MET3 DNA (cytosine-5)-methyltransferase 3 in Arabidopsis thaliana [Q9T0I1]

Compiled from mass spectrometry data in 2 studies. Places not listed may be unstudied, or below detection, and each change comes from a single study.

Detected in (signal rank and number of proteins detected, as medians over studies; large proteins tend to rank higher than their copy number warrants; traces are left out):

leaf — #2200 of 3700 (1 study)

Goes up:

Arabidopsis thaliana plants; nitrogen starvation vs control with nitrogen, in atg5 knockout: quantified only in atg5 N starvation (n=4)
Arabidopsis thaliana plants; nitrogen starvation vs control with nitrogen, in atg7 knockout: quantified only in atg7 N starvation (n=4)
Arabidopsis thaliana plants; nitrogen starvation vs control with nitrogen, in atg8 nine-gene mutant: quantified only in atg8 N starvation (n=4)

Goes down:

rosette leaves of 7-week-old Arabidopsis thaliana Col-0 plants grown in short days; gnat7 knockout vs wild type: 6.3-fold (n=4)